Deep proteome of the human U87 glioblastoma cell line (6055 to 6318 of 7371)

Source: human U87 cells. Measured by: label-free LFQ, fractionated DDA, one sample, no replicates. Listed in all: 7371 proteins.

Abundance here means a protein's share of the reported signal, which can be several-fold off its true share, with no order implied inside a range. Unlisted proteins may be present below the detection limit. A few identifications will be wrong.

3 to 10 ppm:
ACVR1; Cytochrome c oxidase assembly factor 6 homolog (B4DM08); CASK; CRADD; DENND4A; ERC2; FBXO38; FOXC2; INO80C.
ITPKC; KMT2D; MEN1; MIF4GD; MKRN1; NEDD4; PLEKHF2; PRMT6; PTPRA.
RELB; SBSN; SCN9A; SGF29; SPRYD3; TEPSIN; TMCO4; TRAPPC10; USP1.

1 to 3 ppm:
AADAT; ABTB2; ACTN4; ADAT1; AGA; ALKBH3; ALKBH6; ANKRD11; ANTXR1; AP4E1; AP4M1; AP5S1; APH1A; APOBEC3G; ARAP3; ARL14EP.
ATF2; ATP7A; AZI2; B3GNT9; cDNA FLJ61354, highly similar to Homo sapiens activating transcription factor 7 interacting protein (ATF7IP), mRNA (B4DRL6); cDNA FLJ53677, highly similar to Drebrin-like protein (B4DXL9); BAP1; BAZ2A; BCHE; BIRC5; BLTP2; BNIP3; BRMS1; BUB1B; C1orf21; CA13.
CC2D2A; CCDC59; CD55; CD58; CDAN1; CDC20; CDC42EP3; CDIN1; CDK8; CDR2; CEP128; CHD9; CHST14; CISD3; CLK3; CLN3.
COL9A3; COQ2; CORO2B; CPTP; CRELD1; CRTC3; DGLUCY; DKFZp451F173; DKFZp686M09125; DNAJC6; DOLPP1; DSTYK; DYNC1I1; DYNC2I2; ENPP4; ENY2.
ERICH1; ERRFI1; EXTL3; FAAP100; FAM111A; FAM219A; FANCB; FBLIM1; FBRS; FBXO11; FERMT1; FHIT; FOSB; FOXK2; GALT; GGNBP2.
GNB5; GNPTAB; GPR108; GREB1L; GRPEL2; GSTM3; HACD1; HACD2; HAUS8; HERC5; HIGD2A; HMGXB4; HOMER1; HOOK2; HPS5; HRNR.
HSCB; IFT172; IFT56; INO80E; KANSL2; KBTBD2; KCTD10; KIF16B; KIF20B; LARP1B; LOXL1; LPIN2; LRP10; LTBP1; LYRM1; LZTR1.
MAD2L1BP; MAGEB2; MANBAL; MAPKAP1; MASTL; MEAF6; MED18; MED28; MED30; MICOS13; MIEF1; MLF2; MPLKIP; MPV17L2; MRM2; MSL1.
MTA3; MTERF4; MTG2; MTMR1; MTSS1; MUC5B; NARF; NCOA6; NFATC1; NID2; NKTR; NME6; NTAQ1; NUDT6; OBSCN; OGFOD2.
OPHN1; ORMDL3; OSBPL10; OSTM1; PANX1; PAPOLG; PARS2; PCBP2; PCDHGA11; PCNX3; PDE8A; PHF10; PHLDB1; PIBF1; POGLUT2; POLR3C.
PORCN; PPP1R9A; PPT2; PRDM10; PROSER3; cDNA FLJ32377 fis, clone SKMUS1000014, highly similar to Polyubiquitin 9 (Q96MH4); R3HDM2; RAB28; RBL2; RBM4B; RGPD5; RHOC; RPGRIP1L; RPP14; SCAI; SCOC.
SDC2; SELENOM; SEPHS2; SERPINB9; SETDB1; SFR1; SGMS2; SHARPIN; SHPRH; SKA1; SLC27A2; SLC2A13; SLC9A8; SMOC1; SMPD1; SNX13.
SNX16; SPACIA2; SPRED2; SPTA1; SSBP4; STK32C; TAF1/TAF1L; TAF1C; TAGLN; TBCEL; TBP/TBPL2; TCEAL9; TCF20; TECPR2; TEX30; TFDP1.
TM7SF3; TNFRSF1A; TRAF3IP2; TRAPPC1; TRAPPC6B; TRIM38; TSR2; TUT1; TYW3; UBE2E1; UBE2F; UBL3; UPRT; USP20; USP33; USP40.
VASN; VPS13B; WASH6P; WASHC2C; WDR41; WDR45B; WNK2; YAF2; ZBTB20; ZNF444; ZNF511; ZNF668; ZNHIT3.